# Chlorocebus sabaeus Ribosomal protein L15 (RPL15) [A0A0D9RBM0]

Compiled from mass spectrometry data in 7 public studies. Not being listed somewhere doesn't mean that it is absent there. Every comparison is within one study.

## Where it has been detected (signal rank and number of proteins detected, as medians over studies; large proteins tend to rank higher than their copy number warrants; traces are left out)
• COS-7 cells [rank 94 of 7900 (1 study)]
• Vero E6 cells (Chlorocebus sabaeus with Severe acute respiratory syndrome coronavirus 2) [rank 190 of 2900 (6 studies, 130 to 1700)]
• Vero E6 cells [rank 1200 of 5100 (2 studies, 620 to 1800)]